pvdH (L-2,4-diaminobutyrate:2-ketoglutarate 4-aminotransferase, PvdH) in Pseudomonas aeruginosa

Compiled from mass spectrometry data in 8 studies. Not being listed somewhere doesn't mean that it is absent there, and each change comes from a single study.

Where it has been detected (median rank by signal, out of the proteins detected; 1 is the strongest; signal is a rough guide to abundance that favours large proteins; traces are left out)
cultured cells: rank 660 of 2600 (6 studies, 280 to 1800)
intracellular in epithelial cells (Pseudomonas aeruginosa with Homo sapiens): rank 1400 of 4200 (1 study)

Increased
nutrient-replete growth vs 48 h nitrogen starvation, in Pseudomonas aeruginosa UCBPP-PA14 cells in MOPS minimal medium: 120× (n=4)

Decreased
hydrogen peroxide (2 h) vs untreated 2 h control, in Pseudomonas aeruginosa clinical isolate LESB58 grown in cation-adjusted Mueller-Hinton broth: 6.7× (n=4)
carbenicillin (4 h) vs untreated 4 h control, in Pseudomonas aeruginosa clinical isolate LESB58 grown in cation-adjusted Mueller-Hinton broth: 3.7× (n=4)

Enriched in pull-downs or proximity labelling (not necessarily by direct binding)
heme probe IW39 vs DMSO, cells grown in minimal medium, in probe-labelled, biotin-enriched proteins from Pseudomonas aeruginosa PAO1 cells: 2× (n=4)